Saccharomyces cerevisiae TIM12 (Mitochondrial import inner membrane translocase subunit TIM12)

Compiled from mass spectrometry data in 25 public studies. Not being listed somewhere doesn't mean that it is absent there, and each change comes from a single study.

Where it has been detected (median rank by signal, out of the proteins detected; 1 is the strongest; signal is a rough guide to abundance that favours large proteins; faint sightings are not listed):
  cultured cells [#2000 of 3900 (18 studies, middle half 1600 to 2500)]

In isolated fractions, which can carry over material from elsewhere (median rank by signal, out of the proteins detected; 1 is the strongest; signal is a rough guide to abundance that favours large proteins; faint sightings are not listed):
  cultured cells, mitochondria [#450 of 3500 (2 studies, 150 to 740)]
  cultured cells, nucleus [#560 of 3300 (1 study)]

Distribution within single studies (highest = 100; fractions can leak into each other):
  fractions of cultured cells: 3,000 g pellet 100, 1,000 g pellet 79, 6,000 g pellet 25

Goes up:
  whi2 deletion vs wild type — Saccharomyces cerevisiae P1 strain colonies grown 4 days on GMA medium — 1.7× (n=3)
  psr1 psr2 double deletion vs wild type — Saccharomyces cerevisiae P1 strain colonies grown 4 days on GMA medium — 1.9× (n=3)
  oleate vs glucose as carbon source — whole cells of Saccharomyces cerevisiae strain BY4741 — 2.5× (n=4)

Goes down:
  42 °C for 30 min vs 25 °C, Hsf1-depleted Msn2/4-deleted cells — Saccharomyces cerevisiae anchor-away strain cells — 2.2× (n=3)
  desiccated and rehydrated soluble fraction vs total lysate — clarified lysate of Saccharomyces cerevisiae BY4742 cells from log-phase culture — quantified only in total lysate (n=3)

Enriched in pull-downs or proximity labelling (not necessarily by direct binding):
  Psd1-His vs untagged wild type — Psd1-His containing complexes from mitochondria of Saccharomyces cerevisiae — quantified only in Psd1-His (n=4)
  intermembrane space APEX vs no APEX, wild type — streptavidin pull-downs of biotinylated proteins from isolated mitochondria of Saccharomyces cerevisiae — quantified only in WT IMS-APEX (n=4)